Title: lpxC – UDP-3-O-acyl-N-acetylglucosamine deacetylase, Bordetella pertussis

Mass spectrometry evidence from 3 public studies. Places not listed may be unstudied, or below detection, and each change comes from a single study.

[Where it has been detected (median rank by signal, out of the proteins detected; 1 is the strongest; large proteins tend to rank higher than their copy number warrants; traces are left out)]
- cultured cells: #690 of 1400 (3 studies, 670 to 690)

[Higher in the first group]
- Bordetella pertussis Tohama I cultured in Steiner-Scholte medium; hfq deletion vs wild type, both in iron-replete medium: 1.6x (n=4)
- Bordetella pertussis Tohama I cultured in Steiner-Scholte medium; hfq deletion vs wild type, both in iron-depleted medium: 1.5x (n=4)
- Bordetella pertussis Tohama I bacterial cells grown in Stainer-Scholte medium; JN1 rplN 5'-UTR mutant vs wild type: 1.8x (n=3)